Title: Oryza sativa Os12g0405700 – Os12g0405700 protein

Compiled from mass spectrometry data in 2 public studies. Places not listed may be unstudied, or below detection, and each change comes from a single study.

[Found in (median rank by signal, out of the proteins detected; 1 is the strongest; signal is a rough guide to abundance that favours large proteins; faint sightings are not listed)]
- seedling: #1700 of 4200 (1 study)
- seed: #3400 of 6000 (1 study)

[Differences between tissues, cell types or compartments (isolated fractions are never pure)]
- seed vs leaf, in Oryza sativa: quantified only in seed (n=3)